**Trypanosoma brucei Tb927.2.2120 (Serine/threonine-protein kinase NEK22, putative)**

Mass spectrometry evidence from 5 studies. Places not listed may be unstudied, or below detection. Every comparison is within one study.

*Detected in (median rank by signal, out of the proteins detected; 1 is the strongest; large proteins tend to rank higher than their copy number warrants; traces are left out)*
  bloodstream form	#1000 of 3900 (1 study)
  cultured cells	#1100 of 3600 (3 studies, 920 to 1500)

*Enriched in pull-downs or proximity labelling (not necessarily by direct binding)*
  streptavidin pull-downs of biotinylated proteins from Trypanosoma brucei bloodstream-form cells | PABP1-TurboID pull-down vs untagged wild-type control | quantified only in PABP1 bait (n=3)